# Cecal contents of 129S6/SvEvTac mice on high-fat diet versus chow: small polar metabolites

Cecal contents were collected from 129S6/SvEvTac mice fed either a standard grain-based chow or a purified high-fat diet with 60% of calories from fat, given from 7 to 11 weeks of age with plain (placebo) drinking water. Mice were fasted for two hours before collection. Small polar metabolites were measured by hydrophilic interaction LC-MS in negative ion mode. The cecum holds a dense anaerobic microbial community, so its contents reflect both diet and bacterial metabolism.

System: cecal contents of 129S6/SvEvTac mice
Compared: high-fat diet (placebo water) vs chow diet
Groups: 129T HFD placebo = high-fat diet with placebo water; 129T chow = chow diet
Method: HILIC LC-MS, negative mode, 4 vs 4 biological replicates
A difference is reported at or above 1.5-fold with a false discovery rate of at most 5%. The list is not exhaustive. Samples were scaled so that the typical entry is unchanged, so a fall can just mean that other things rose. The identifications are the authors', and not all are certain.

Of 52 compounds tested, 2 were higher and 3 lower in “129T HFD placebo” than in “129T chow”.

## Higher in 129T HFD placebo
Taurodeoxycholic acid or Taurochenodeoxycholic acid: 30×, q=0.02; Taurocholic acid: 26×, q=0.02.

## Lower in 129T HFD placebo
Gentisic acid: 14×, q=0.02; Lactose: 6.4×, q=0.001; Orotic acid: 5.9×, q=0.01.

The largest increases are taurine-conjugated bile acids, taurocholic acid and taurodeoxycholic or taurochenodeoxycholic acid, both more than 25-fold higher on the high-fat diet. This fits greater bile output when dietary fat is high. Chow and the purified high-fat diet differ in many ingredients besides fat, so some decreases, such as lactose and gentisic acid, may reflect diet composition and not fat itself.